## Targeted TCA cycle intermediates in gastrocnemius of sedentary adult female F344 rats

Gastrocnemius muscle was collected from adult female Fischer 344 rats that served as sedentary controls in an 8-week treadmill endurance training study. Controls were placed on a stationary treadmill on the same schedule as the trained rats. The powdered tissue was analysed by targeted GC-MS for a small panel of tricarboxylic acid cycle intermediates and related organic and amino acids, quantified against isotope-labelled standards.

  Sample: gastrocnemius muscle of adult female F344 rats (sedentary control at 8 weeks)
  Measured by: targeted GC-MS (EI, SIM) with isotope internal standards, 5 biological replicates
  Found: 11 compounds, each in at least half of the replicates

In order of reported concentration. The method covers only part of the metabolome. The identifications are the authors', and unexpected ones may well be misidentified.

  Lactic acid
  Glutamic acid
  Malic acid
  Aspartic acid
  Fumaric acid
  Citric acid
  Succinic acid
  2-Oxoglutaric acid
  Isocitric acid
  2-Hydroxyglutaric acid
  cis-Aconitic acid

Lactic acid far exceeds every other measured compound, which fits the high glycolytic capacity of this fast-twitch-rich muscle and the lactate that builds up between dissection and freezing. Glutamate is the next most abundant, followed by malate and aspartate, while citrate, isocitrate and cis-aconitate are low, as usual for muscle.